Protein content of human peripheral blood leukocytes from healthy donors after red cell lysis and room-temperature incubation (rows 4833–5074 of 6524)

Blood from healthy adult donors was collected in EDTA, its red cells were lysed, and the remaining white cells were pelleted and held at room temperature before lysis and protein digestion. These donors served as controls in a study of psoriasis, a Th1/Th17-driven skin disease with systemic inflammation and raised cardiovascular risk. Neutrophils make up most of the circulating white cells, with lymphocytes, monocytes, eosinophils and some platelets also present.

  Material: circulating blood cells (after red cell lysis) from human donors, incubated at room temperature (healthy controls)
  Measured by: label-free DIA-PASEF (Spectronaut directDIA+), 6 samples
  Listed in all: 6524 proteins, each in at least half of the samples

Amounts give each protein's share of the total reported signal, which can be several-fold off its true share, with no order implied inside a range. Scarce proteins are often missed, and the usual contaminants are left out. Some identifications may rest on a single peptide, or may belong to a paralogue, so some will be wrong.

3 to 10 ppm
  AAAS Aladin
  ABAT 4-aminobutyrate aminotransferase, mitochondrial
  ABCA13 ATP-binding cassette sub-family A member 13
  ABCA7 Phospholipid-transporting ATPase ABCA7
  ACOX3 Peroxisomal acyl-coenzyme A oxidase 3
  AKTIP AKT-interacting protein
  ALG11 GDP-Man:Man(3)GlcNAc(2)-PP-Dol alpha-1,2-mannosyltransferase
  ALG13 UDP-N-acetylglucosamine transferase subunit ALG13
  ANAPC7 Anaphase-promoting complex subunit 7
  ANKRD27 Ankyrin repeat domain-containing protein 27
  ANKZF1 tRNA endonuclease ANKZF1
  AP4B1 AP-4 complex subunit beta-1
  APOB Apolipoprotein B-100
  APOO MICOS complex subunit MIC26
  ARFGAP1 ADP-ribosylation factor GTPase-activating protein 1
  ASDURF ASNSD1 upstream open reading frame protein
  ASNS Asparagine synthetase [glutamine-hydrolyzing]
  ASXL2 Putative Polycomb group protein ASXL2
  ATF7IP Activating transcription factor 7-interacting protein 1
  ATG4C Cysteine protease ATG4C
  BAG5 BAG family molecular chaperone regulator 5
  BECN1 Beclin-1
  BLTP2 Bridge-like lipid transfer protein family member 2
  C15orf40 UPF0235 protein C15orf40
  C3orf38 Uncharacterized protein C3orf38
  C4orf33 UPF0462 protein C4orf33
  CAMK1D Calcium/calmodulin-dependent protein kinase type 1D
  CAPN3 Calpain 3
  CCR2 C-C chemokine receptor type 2
  CDK11A Cyclin-dependent kinase 11A
  CDK13 Cyclin-dependent kinase 13
  CDK2AP1/CDK2AP2 Cyclin-dependent kinase 2-associated protein 1
  CENPE Centromere-associated protein E
  CFI Complement factor I
  CLPTM1 Putative lipid scramblase CLPTM1
  CLPTM1L Lipid scramblase CLPTM1L
  CMTM5 CKLF like MARVEL transmembrane domain containing 5
  CNBP CCHC-type zinc finger nucleic acid binding protein
  COG2 Conserved oligomeric Golgi complex subunit 2
  COG7 Conserved oligomeric Golgi complex subunit 7
  COL9A3 Collagen alpha-3(IX) chain
  CPN2 Carboxypeptidase N subunit 2
  CRELD1 protein disulfide-isomerase
  CRYGD Gamma-crystallin D
  CSNK1G1 Casein kinase I isoform gamma-1
  CTDSPL2 CTD small phosphatase-like protein 2
  CTSL Procathepsin L
  CX3CR1 CX3C chemokine receptor 1
  CXCL12 Stromal cell-derived factor 1
  DCUN1D5 DCN1-like protein 5
  DDX19B ATP-dependent RNA helicase DDX19B
  DENND1A DENN domain-containing protein 1A
  DENND4C DENN domain-containing protein 4C
  DHX36 ATP-dependent DNA/RNA helicase DHX36
  DHX38 Pre-mRNA-splicing factor ATP-dependent RNA helicase PRP16
  DNAJB4 DnaJ homolog subfamily B member 4
  DNAJC1 DnaJ homolog subfamily C member 1
  DNMBP Dynamin-binding protein
  DPEP2 Dipeptidase 2
  DPH3 Diphthamide biosynthesis protein 3
  DPP8 Dipeptidyl peptidase 8
  EHHADH Peroxisomal bifunctional enzyme
  ELP2 Elongator complex protein 2
  EMC10 ER membrane protein complex subunit 10
  EMC4 ER membrane protein complex subunit 4
  EP300 Histone acetyltransferase p300
  ERGIC3 Endoplasmic reticulum-Golgi intermediate compartment protein 3
  ERO1B ERO1-like protein beta
  EZH2 Histone-lysine N-methyltransferase EZH2
  FAS Tumor necrosis factor receptor superfamily member 6
  FBXO38 F-box only protein 38
  FBXW2 F-box/WD repeat-containing protein 2
  FCHO2 F-BAR domain only protein 2
  FLCN Folliculin
  G6PC3 Glucose-6-phosphatase 3
  GALNT3 Polypeptide N-acetylgalactosaminyltransferase 3
  GAS2L1 GAS2-like protein 1
  GBP4 Guanylate-binding protein 4
  GCSAML Germinal center-associated signaling and motility-like protein
  GCSH Glycine cleavage system H protein, mitochondrial
  GGACT Gamma-glutamylaminecyclotransferase
  GNA15 Guanine nucleotide-binding protein subunit alpha-15
  GNPNAT1 Glucosamine 6-phosphate N-acetyltransferase
  GTDC1 tRNA-queuosine alpha-mannosyltransferase
  H0YIV9 Glutamyl-tRNA(Gln) amidotransferase subunit C, mitochondrial
  H1-1 Histone H1.1
  HELZ2 3'-5' exoribonuclease HELZ2
  HSDL1 Inactive hydroxysteroid dehydrogenase-like protein 1
  IFIT1 Antiviral innate immune response effector IFIT1
  IFIT5 Interferon-induced protein with tetratricopeptide repeats 5
  IGF1R Insulin-like growth factor 1 receptor
  IGHV3-49 Immunoglobulin heavy variable 3-49
  IL1RAP Interleukin-1 receptor accessory protein
  ILVBL 2-hydroxyacyl-CoA lyase 2
  IMP3 U3 small nucleolar ribonucleoprotein protein IMP3
  INPP1 Inositol polyphosphate 1-phosphatase
  INTS13 Integrator complex subunit 13
  IRF2BPL Probable E3 ubiquitin-protein ligase IRF2BPL
  ITPKB Inositol-trisphosphate 3-kinase B
  KAT5 Histone acetyltransferase KAT5
  KAT6A Histone acetyltransferase KAT6A
  KCNK6 Potassium channel subfamily K member 6
  KEL Kell blood group glycoprotein
  KRIT1 Krev interaction trapped protein 1
  KRR1 KRR1 small subunit processome component homolog
  KSR1 Kinase suppressor of Ras 1
  LAMA4 Laminin subunit alpha-4
  LARS2 Leucine--tRNA ligase, mitochondrial
  LRP10 Low-density lipoprotein receptor-related protein 10
  LRRC14 Leucine-rich repeat-containing protein 14
  MAD2L1 Mitotic spindle assembly checkpoint protein MAD2A
  MADD MAP kinase-activating death domain protein
  MAIP1 m-AAA protease-interacting protein 1, mitochondrial
  MAN1B1 alpha-1,2-Mannosidase
  MAP2K6 Dual specificity mitogen-activated protein kinase kinase 6
  MBD1 Methyl-CpG-binding domain protein 1
  MIF4GD MIF4G domain-containing protein
  MPPE1 Metallophosphoesterase 1
  MROH1 Maestro heat-like repeat-containing protein family member 1
  MRPL20 Large ribosomal subunit protein bL20m
  MRPS26 Small ribosomal subunit protein mS26
  MRPS9 Small ribosomal subunit protein uS9m
  MSH6 DNA mismatch repair protein Msh6
  MSI2 RNA-binding protein Musashi homolog 2
  MTIF2 Translation initiation factor IF-2, mitochondrial
  MYH10 Myosin-10
  MYL4 Myosin light chain 4
  MZT2B/MZT2A Mitotic-spindle organizing protein 2B
  NAA80 N-alpha-acetyltransferase 80
  NCBP2 Nuclear cap-binding protein subunit 2
  NCOR2 Nuclear receptor corepressor 2
  NDOR1 NADPH-dependent diflavin oxidoreductase 1
  NDUFAF4 NADH dehydrogenase [ubiquinone] 1 alpha subcomplex assembly factor 4
  NLN Neurolysin, mitochondrial
  NOS1 Nitric oxide synthase 1
  NUDCD3 NudC domain-containing protein 3
  OS9 Protein OS-9
  PDE4D 3',5'-cyclic-AMP phosphodiesterase 4D
  PFN2 Profilin-2
  PHF10 PHD finger protein 10
  PHF8 Histone lysine demethylase PHF8
  PI4KB Phosphatidylinositol 4-kinase beta
  PIK3CB Phosphatidylinositol 4,5-bisphosphate 3-kinase catalytic subunit beta isoform
  PKN2 Serine/threonine-protein kinase N2
  PLXNA4 Plexin-A4
  PLXNB2 Plexin-B2
  POC5 Centrosomal protein POC5
  POLDIP2 Polymerase delta-interacting protein 2
  POLR1C DNA-directed RNA polymerases I and III subunit RPAC1
  POM121C Nuclear envelope pore membrane protein POM 121C
  PPIL2 RING-type E3 ubiquitin-protein ligase PPIL2
  PPP4R2 Serine/threonine-protein phosphatase 4 regulatory subunit 2
  PRKAB2 5'-AMP-activated protein kinase subunit beta-2
  PRKD3 Serine/threonine-protein kinase D3
  PRTFDC1 Phosphoribosyltransferase domain-containing protein 1
  PSME3IP1 PSME3-interacting protein
  PTGDR2 Prostaglandin D2 receptor 2
  PTPN9 Tyrosine-protein phosphatase non-receptor type 9
  RAB2B Ras-related protein Rab-2B
  RAB3C Ras-related protein Rab-3C
  RABEPK Rab9 effector protein with kelch motifs
  RALGAPA1 Ral GTPase-activating protein subunit alpha-1
  RAPGEF2 Rap guanine nucleotide exchange factor 2
  RBM15 RNA-binding protein 15
  RBM33 RNA-binding protein 33
  RCOR3 REST corepressor 3
  RETSAT All-trans-retinol 13,14-reductase
  RGS3 Regulator of G-protein signaling 3
  RHBDF2 Inactive rhomboid protein 2
  RICTOR Rapamycin-insensitive companion of mTOR
  RING1 E3 ubiquitin-protein ligase RING1
  RIPOR1 Rho family-interacting cell polarization regulator 1
  RMND5A E3 ubiquitin-protein transferase RMND5A
  RNF170 E3 ubiquitin-protein ligase RNF170
  RRP12 RRP12-like protein
  RTF2 Replication termination factor 2
  RTN1 Reticulon-1
  RTN2 Reticulon-2
  SAP18 Histone deacetylase complex subunit SAP18
  SAT2 Thialysine N-epsilon-acetyltransferase
  SCAF4 SR-related and CTD-associated factor 4
  SCUBE1 Signal peptide, CUB domain and EGF like domain containing 1
  SELENOP Selenoprotein P
  SENP7 Sentrin-specific protease 7
  SERPINA4 Kallistatin
  SERPINA6 Corticosteroid-binding globulin
  SERPIND1 Heparin cofactor 2
  SFSWAP Splicing factor, suppressor of white-apricot homolog
  SIPA1L1 Signal-induced proliferation-associated 1-like protein 1
  SIRT3 NAD-dependent protein deacetylase sirtuin-3, mitochondrial
  SLA Src-like-adapter
  SLC18A2 Synaptic vesicular amine transporter
  SLC2A10 Solute carrier family 2, facilitated glucose transporter member 10
  SLC35B4 Nucleotide sugar transporter SLC35B4
  SLU7 Pre-mRNA-splicing factor SLU7
  SOWAHD Ankyrin repeat domain-containing protein SOWAHD
  SP3 Transcription factor Sp3
  SRCAP Helicase SRCAP
  SYAP1 Synapse-associated protein 1
  TAB2 TGF-beta-activated kinase 1 and MAP3K7-binding protein 2
  TADA2B Transcriptional adapter 2-beta
  TAGLN3 Transgelin-3
  TAPBPL Tapasin-related protein
  TARM1 T-cell-interacting, activating receptor on myeloid cells protein 1
  TBCK TBC domain-containing protein kinase-like protein
  TCAF2 TRPM8 channel-associated factor 2
  TECPR1 Tectonin beta-propeller repeat-containing protein 1
  TEP1 Telomerase protein component 1
  TERF2 Telomeric repeat-binding factor 2
  TGFBR1 TGF-beta receptor type-1
  TGOLN2 Trans-Golgi network integral membrane protein 2
  TIMM8B Mitochondrial import inner membrane translocase subunit Tim8 B
  TMEM164 Transmembrane protein 164
  TMEM38B Trimeric intracellular cation channel type B
  TMEM97 Sigma intracellular receptor 2
  TNFAIP6 Tumor necrosis factor-inducible gene 6 protein
  TNIP2 TNFAIP3-interacting protein 2
  TOMM40L Mitochondrial import receptor subunit TOM40B
  TRNAU1AP tRNA selenocysteine 1-associated protein 1
  TSR1 Pre-rRNA-processing protein TSR1 homolog
  TTC9 Tetratricopeptide repeat protein 9A
  TWF1 Twinfilin-1
  TXNDC9 Thioredoxin domain-containing protein 9
  UBE2E3/UBE2E2 Ubiquitin-conjugating enzyme E2 E3
  UEVLD Ubiquitin-conjugating enzyme E2 variant 3
  UGDH UDP-glucose 6-dehydrogenase
  UIMC1 BRCA1-A complex subunit RAP80
  URI1 Unconventional prefoldin RPB5 interactor 1
  USP12 Ubiquitin carboxyl-terminal hydrolase 12
  USP19 Ubiquitin carboxyl-terminal hydrolase 19
  USP32 Ubiquitin carboxyl-terminal hydrolase 32
  UTP18 U3 small nucleolar RNA-associated protein 18 homolog
  VMAC Vimentin-type intermediate filament-associated coiled-coil protein
  VRK3 Serine/threonine-protein kinase VRK3
  WDR12 Ribosome biogenesis protein WDR12
  WDR36 WD repeat-containing protein 36
  YBX3 Y-box-binding protein 3
  YOD1 Ubiquitin thioesterase OTU1
  ZBTB14 Zinc finger and BTB domain-containing protein 14
  ZC3H7B Zinc finger CCCH domain-containing protein 7B
  ZNF512B Zinc finger protein 512B
  ZNF830 Zinc finger protein 830